## Danio rerio cnp, 2',3'-cyclic-nucleotide 3'-phosphodiesterase

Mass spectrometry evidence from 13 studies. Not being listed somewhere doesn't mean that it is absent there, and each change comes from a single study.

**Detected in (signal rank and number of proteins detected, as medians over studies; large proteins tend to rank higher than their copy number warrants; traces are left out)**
• eye  no. 260 of 2700 (1 study)
• sperm  no. 470 of 4700 (1 study)
• PAC2 cells  no. 610 of 6400 (1 study)
• embryo  no. 570 of 4600 (2 studies, 550 to 600)
• testis  no. 280 of 1100 (1 study)
• larval trunk  no. 790 of 5700 (1 study)
• endothelial cells  no. 470 of 2000 (1 study)
• larva  no. 880 of 3700 (2 studies, 680 to 1100)
• heart  no. 510 of 1200 (1 study)
• liver  no. 2900 of 5200 (1 study)

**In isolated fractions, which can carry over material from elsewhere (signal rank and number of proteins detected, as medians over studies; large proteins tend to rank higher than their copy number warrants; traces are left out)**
• lens, nucleus  no. 260 of 1500 (1 study)
• lens, cortex  no. 330 of 1600 (1 study)